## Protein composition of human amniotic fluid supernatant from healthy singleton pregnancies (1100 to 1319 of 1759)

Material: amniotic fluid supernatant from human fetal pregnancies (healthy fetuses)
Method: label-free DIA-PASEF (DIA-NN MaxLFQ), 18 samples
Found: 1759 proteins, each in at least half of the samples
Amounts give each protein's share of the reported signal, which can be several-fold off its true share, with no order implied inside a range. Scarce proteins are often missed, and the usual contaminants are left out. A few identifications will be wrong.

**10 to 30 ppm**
ABRACL Costars family protein ABRACL [Q9P1F3]
ACAN Aggrecan core protein [P16112]
ACO1 Cytoplasmic aconitate hydratase [P21399]
ACTN1 Alpha-actinin-1 [P12814]
ADAM17 Disintegrin and metalloproteinase domain-containing protein 17 [P78536]
ADAMTS4 A disintegrin and metalloproteinase with thrombospondin motifs 4 [O75173]
ADGRE5 Adhesion G protein-coupled receptor E5 [P48960]
ADH5 Alcohol dehydrogenase class-3 [P11766]
ALDH9A1 4-trimethylaminobutyraldehyde dehydrogenase [P49189]
AP1G1 AP-1 complex subunit gamma-1 [O43747]
APCS Serum amyloid P-component [P02743]
APLP1 Amyloid beta precursor like protein 1 [P51693]
ARG1 Arginase-1 [P05089]
ARHGAP1 Rho GTPase-activating protein 1 [Q07960]
ARPC1A Actin-related protein 2/3 complex subunit 1A [Q92747]
ARRDC1 Arrestin domain-containing protein 1 [Q8N5I2]
ATOX1 Copper transport protein ATOX1 [O00244]
BAIAP2 BAR/IMD domain-containing adapter protein 2 [Q9UQB8]
BAMBI BMP and activin membrane-bound inhibitor homolog [Q13145]
BCAT1 Branched-chain-amino-acid aminotransferase, cytosolic [P54687]
BLVRA Biliverdin reductase A [P53004]
BPNT1 3'(2'),5'-bisphosphate nucleotidase 1 [O95861]
BPNT2 Golgi-resident adenosine 3',5'-bisphosphate 3'-phosphatase [Q9NX62]
C1QTNF5 Complement C1q tumor necrosis factor-related protein 5 [Q9BXJ0]
CADM3 Cell adhesion molecule 3 [Q8N126]
CCL18 C-C motif chemokine 18 [P55774]
CCN4 CCN family member 4 [O95388]
CCT2 T-complex protein 1 subunit beta [P78371]
CCT3 T-complex protein 1 subunit gamma [P49368]
CCT4 T-complex protein 1 subunit delta [P50991]
CDON Cell adhesion molecule-related/down-regulated by oncogenes [Q4KMG0]
CELA3A Chymotrypsin-like elastase family member 3A [P09093]
CEMIP2 Cell surface hyaluronidase CEMIP2 [Q9UHN6]
CHIT1 Chitotriosidase-1 [Q13231]
CHL1 Neural cell adhesion molecule L1-like protein [O00533]
CHMP4B Charged multivesicular body protein 4b [Q9H444]
CHST14 Carbohydrate sulfotransferase 14 [Q8NCH0]
CHST3 Carbohydrate sulfotransferase 3 [Q7LGC8]
CLIC5 Chloride intracellular channel protein 5 [Q9NZA1]
CLTCL1/CLTC Clathrin heavy chain 2 [P53675]
CNDP2 Cytosolic non-specific dipeptidase [Q96KP4]
COLEC11 Collectin-11 [Q9BWP8]
CPA2 Carboxypeptidase A2 [P48052]
CPE Carboxypeptidase E [P16870]
CPNE3 Copine-3 [O75131]
CREB3L1 Cyclic AMP-responsive element-binding protein 3-like protein 1 [Q96BA8]
CRK Adapter molecule crk [P46108]
CRKL Crk-like protein [P46109]
CRTAC1 Cartilage acidic protein 1 [Q9NQ79]
CST1 Cystatin-SN [P01037]
CTNND1 Catenin delta-1 [O60716]
CTTN Src substrate cortactin [Q14247]
CYCS Cytochrome c [P99999]
DCBLD1 Discoidin, CUB and LCCL domain-containing protein 1 [Q8N8Z6]
DDAH1 N(G),N(G)-dimethylarginine dimethylaminohydrolase 1 [O94760]
DDAH2 Putative hydrolase DDAH2 [O95865]
DMKN Dermokine [Q6E0U4]
DNAJC3 DnaJ homolog subfamily C member 3 [Q13217]
DPP3 Dipeptidyl peptidase 3 [Q9NY33]
DYNLL1/DYNLL2 Dynein light chain 1, cytoplasmic [P63167]
EGF Pro-epidermal growth factor [P01133]
EHD4 EH domain-containing protein 4 [Q9H223]
EIF3B Eukaryotic translation initiation factor 3 subunit B [P55884]
EIF4A1 Eukaryotic initiation factor 4A-I [P60842]
EIF5A Eukaryotic translation initiation factor 5A-1 [P63241]
EIF6 Eukaryotic translation initiation factor 6 [P56537]
ENDOU Uridylate-specific endoribonuclease [P21128]
ENPP3 Ectonucleotide pyrophosphatase/phosphodiesterase family member 3 [O14638]
EPHA4 Ephrin type-A receptor 4 [P54764]
EPHA7 Ephrin type-A receptor 7 [Q15375]
EPPK1 Epiplakin [P58107]
ERAP1 Endoplasmic reticulum aminopeptidase 1 [Q9NZ08]
ERCC6 DNA excision repair protein ERCC-6 [Q03468]
EXTL2 Exostosin-like 2 [Q9UBQ6]
F11 Coagulation factor XI [P03951]
FAM3D Protein FAM3D [Q96BQ1]
FAP Prolyl endopeptidase FAP [Q12884]
FGFR2 Fibroblast growth factor receptor 2 [P21802]
FKBP9 Peptidyl-prolyl cis-trans isomerase FKBP9 [O95302]
FREM1 FRAS1-related extracellular matrix protein 1 [Q5H8C1]
FUT11 GDP-fucose protein O-fucosyltransferase 4 [Q495W5]
GALNT5 Polypeptide N-acetylgalactosaminyltransferase 5 [Q7Z7M9]
GASK1B Golgi-associated kinase 1B [Q6UWH4]
GBE1 1,4-alpha-glucan-branching enzyme [Q04446]
GCNT1 Beta-1,3-galactosyl-O-glycosyl-glycoprotein beta-1,6-N-acetylglucosaminyltransferase [Q02742]
GDA Guanine deaminase [Q9Y2T3]
GNPDA1 Glucosamine-6-phosphate deaminase 1 [P46926]
GSR Glutathione reductase, mitochondrial [P00390]
GSS Glutathione synthetase [P48637]
GSTT1 Glutathione S-transferase theta-1 [P30711]
HADH Hydroxyacyl-coenzyme A dehydrogenase, mitochondrial [Q16836]
HBZ Hemoglobin subunit zeta [P02008]
HDGF Hepatoma-derived growth factor [P51858]
HEBP1 Heme-binding protein 1 [Q9NRV9]
HLA-C HLA class I histocompatibility antigen, C alpha chain [P10321]
HMGN1 Non-histone chromosomal protein HMG-14 [P05114]
HNRNPC Heterogeneous nuclear ribonucleoproteins C1/C2 [P07910]
HPCAL1 Hippocalcin-like protein 1 [P37235]
HPRT1 Hypoxanthine-guanine phosphoribosyltransferase [P00492]
HSPD1 60 kDa heat shock protein, mitochondrial [P10809]
IGF2R Cation-independent mannose-6-phosphate receptor [P11717]
ITLN1 Intelectin-1 [Q8WWA0]
KCTD12 BTB/POZ domain-containing protein KCTD12 [Q96CX2]
KIF23 Kinesin-like protein KIF23 [Q02241]
KLK10 Kallikrein-10 [O43240]
KLK13 Kallikrein-13 [Q9UKR3]
KLK14 Kallikrein-14 [Q9P0G3]
LALBA Alpha-lactalbumin [P00709]
LAMA4 Laminin subunit alpha-4 [Q16363]
LAMP1 Lysosome-associated membrane glycoprotein 1 [P11279]
LAMP2 Lysosome-associated membrane glycoprotein 2 [P13473]
LASP1 LIM and SH3 domain protein 1 [Q14847]
LCT Lactase/phlorizin hydrolase [P09848]
LEP Leptin [P41159]
LFNG Beta-1,3-N-acetylglucosaminyltransferase lunatic fringe [Q8NES3]
LGALS4 Galectin-4 [P56470]
LILRA3 Leukocyte immunoglobulin-like receptor subfamily A member 3 [Q8N6C8]
LMNB1 Lamin-B1 [P20700]
LOXL2 Lysyl oxidase homolog 2 [Q9Y4K0]
LRRC15 Leucine-rich repeat-containing protein 15 [Q8TF66]
MDH2 Malate dehydrogenase, mitochondrial [P40926]
MDK Midkine [P21741]
MGP Matrix Gla protein [P08493]
MMP7 Matrilysin [P09237]
MSTN Growth/differentiation factor 8 [O14793]
MT1F Metallothionein-1F [P04733]
MTPN Myotrophin [P58546]
MUC6 Mucin-6 [Q6W4X9]
MYO1C Unconventional myosin-Ic [O00159]
MYO1D Unconventional myosin-Id [O94832]
MYO6 Unconventional myosin-VI [Q9UM54]
NAMPT Nicotinamide phosphoribosyltransferase [P43490]
NARS1 Asparagine--tRNA ligase, cytoplasmic [O43776]
NAXE NAD(P)H-hydrate epimerase [Q8NCW5]
NCAM1 Neural cell adhesion molecule 1 [P13591]
NCSTN Nicastrin [Q92542]
NDRG2 Protein NDRG2 [Q9UN36]
NEDD8 Ubiquitin-like protein NEDD8 [Q15843]
NEO1 Neogenin [Q92859]
NIF3L1 NIF3-like protein 1 [Q9GZT8]
NPNT Nephronectin [Q6UXI9]
NRCAM Neuronal cell adhesion molecule [Q92823]
NTM Neurotrimin [Q9P121]
OSCAR Osteoclast-associated immunoglobulin-like receptor [Q8IYS5]
OXSR1 Serine/threonine-protein kinase OSR1 [O95747]
PAPPA Pappalysin-1 [Q13219]
PCBP2 Poly(rC)-binding protein 2 [Q15366]
PCDH1 Protocadherin-1 [Q08174]
PCDH10 Protocadherin-10 [Q9P2E7]
PCDH12 Protocadherin-12 [Q9NPG4]
PCYOX1 Prenylcysteine oxidase 1 [Q9UHG3]
PEA15 Astrocytic phosphoprotein PEA-15 [Q15121]
PEBP4 Phosphatidylethanolamine-binding protein 4 [Q96S96]
PENK Proenkephalin-A [P01210]
PHPT1 14 kDa phosphohistidine phosphatase [Q9NRX4]
PILRA Paired immunoglobulin-like type 2 receptor alpha [Q9UKJ1]
PLA2G7 Platelet-activating factor acetylhydrolase [Q13093]
PLCB3 1-phosphatidylinositol 4,5-bisphosphate phosphodiesterase beta-3 [Q01970]
PLD3 5'-3' exonuclease PLD3 [Q8IV08]
PLOD3 Multifunctional procollagen lysine hydroxylase and glycosyltransferase LH3 [O60568]
PNOC Prepronociceptin [Q13519]
PPP1CB Serine/threonine-protein phosphatase PP1-beta catalytic subunit [P62140]
PPP1R7 Protein phosphatase 1 regulatory subunit 7 [Q15435]
PRDX3 Thioredoxin-dependent peroxide reductase, mitochondrial [P30048]
PSG6 Pregnancy-specific beta-1-glycoprotein 6 [Q00889]
PSMB1 Proteasome subunit beta type-1 [P20618]
PSMB5 Proteasome subunit beta type-5 [P28074]
PSME2 Proteasome activator complex subunit 2 [Q9UL46]
PTPA Serine/threonine-protein phosphatase 2A activator [Q15257]
PTPRJ Receptor-type tyrosine-protein phosphatase eta [Q12913]
PTPRM Receptor-type tyrosine-protein phosphatase mu [P28827]
PTPRS Receptor-type tyrosine-protein phosphatase S [Q13332]
RACGAP1 Rac GTPase-activating protein 1 [Q9H0H5]
RHOA Transforming protein RhoA [P61586]
RNH1 Ribonuclease inhibitor [P13489]
RPS12 Small ribosomal subunit protein eS12 [P25398]
RPS15A Small ribosomal subunit protein uS8 [P62244]
RPS28 Small ribosomal subunit protein eS28 [P62857]
RPS3 Small ribosomal subunit protein uS3 [P23396]
RPS9 Small ribosomal subunit protein uS4 [P46781]
SCRG1 Scrapie-responsive protein 1 [O75711]
SDCBP2 Syntenin-2 [Q9H190]
SERPINB6 Serpin B6 [P35237]
SFRP4 Secreted frizzled-related protein 4 [Q6FHJ7]
SH3BGRL2 SH3 domain-binding glutamic acid-rich-like protein 2 [Q9UJC5]
SKP1 S-phase kinase-associated protein 1 [P63208]
SLK STE20-like serine/threonine-protein kinase [Q9H2G2]
SMIM24 Small integral membrane protein 24 [O75264]
SORD Sorbitol dehydrogenase [Q00796]
SPRING1 SREBP regulating gene protein [Q9H741]
SPTBN1 Spectrin beta chain, non-erythrocytic 1 [Q01082]
ST3GAL6 Type 2 lactosamine alpha-2,3-sialyltransferase [Q9Y274]
ST6GALNAC1 Alpha-N-acetylgalactosaminide alpha-2,6-sialyltransferase 1 [Q9NSC7]
STIP1 Stress-induced-phosphoprotein 1 [P31948]
STMN1 Stathmin [P16949]
STX7 Syntaxin-7 [O15400]
STXBP2 Syntaxin-binding protein 2 [Q15833]
SULT2A1 Sulfotransferase 2A1 [Q06520]
TFF1 Trefoil factor 1 [P04155]
TGFB2 Transforming growth factor beta-2 proprotein [P61812]
TLN1 Talin-1 [Q9Y490]
TMEM132C Transmembrane protein 132C [Q8N3T6]
TMOD3 Tropomodulin-3 [Q9NYL9]
TNFRSF1A Tumor necrosis factor receptor superfamily member 1A [P19438]
TOM1 Target of Myb1 membrane trafficking protein [O60784]
TPD52 Tumor protein D52 [P55327]
TRHDE Thyrotropin-releasing hormone-degrading ectoenzyme [Q9UKU6]
TUBB4B Tubulin beta-4B chain [P68371]
UBE2K Ubiquitin-conjugating enzyme E2 K [P61086]
UBE2L3 Ubiquitin-conjugating enzyme E2 L3 [P68036]
UGDH UDP-glucose 6-dehydrogenase [O60701]
UGP2 UTP--glucose-1-phosphate uridylyltransferase [Q16851]
UPK1B Uroplakin-1b [O75841]
VPS26A Vacuolar protein sorting-associated protein 26A [O75436]
VPS28 Vacuolar protein sorting-associated protein 28 homolog [Q9UK41]
VTA1 Vacuolar protein sorting-associated protein VTA1 homolog [Q9NP79]
VWA1 von Willebrand factor A domain-containing protein 1 [Q6PCB0]
WNT5B Protein Wnt-5b [Q9H1J7]
XYLT1 Xylosyltransferase 1 [Q86Y38]
YWHAH 14-3-3 protein eta [Q04917]